**bisC – Biotin sulfoxide reductase, Escherichia coli**

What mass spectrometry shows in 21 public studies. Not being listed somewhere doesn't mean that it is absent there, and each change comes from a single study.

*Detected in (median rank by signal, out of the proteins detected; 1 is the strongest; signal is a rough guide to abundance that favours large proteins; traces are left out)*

* cultured cells	no. 1100 of 2100 (16 studies, middle half 840 to 1500)
* cultured cells (Escherichia coli with Escherichia virus T7)	no. 1300 of 2700 (1 study)
* cultured cells (Escherichia coli with Escherichia phage hildybeyeler)	no. 1600 of 2400 (1 study)
* biofilm	no. 1800 of 2600 (1 study)

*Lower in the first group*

* Escherichia coli K-12 cells | editing-deficient IleRS vs wild-type IleRS, both with clpB deletion and valine added | 1.9× (n=4)
* Escherichia coli K-12 cells | editing-deficient IleRS vs wild-type IleRS, both with clpB deletion and norvaline added | 2.9× (n=4)
* Escherichia coli K-12 cells | valine added vs no addition, editing-deficient IleRS with clpB deletion | 1.6× (n=4)
* Escherichia coli K-12 cells | valine added vs no addition, editing-deficient IleRS | 1.8× (n=4)
* OOPS interphase (protein-RNA adducts) from UV-cross-linked Escherichia coli K-12 DH5α cells grown in M9LB medium | early stationary phase vs exponential phase | 1.9× (n=3)
* Escherichia coli K-12 MG1655 cells grown in Gutnick minimal medium and nitrogen-starved for 24 h | hfq deletion vs wild type | 2.2× (n=3)
* engineered formatotrophic Escherichia coli K4 strains | K4M* strain vs K4e parental strain | 2× (n=3)
* Escherichia coli BW25113 cells grown in M9 minimal medium | glucose plus casamino acids vs glucose only, wild type | 2.2× (n=3)
* Escherichia coli cells grown in M9 minimal medium | glucose plus casamino acids vs glucose only, strain LY177 | 1.9× (n=3)
* soluble fraction of E. coli delta metC cells grown in minimal medium to stationary phase | Resc4 expression vs natural metC expression | quantified only in metC soluble (n=3)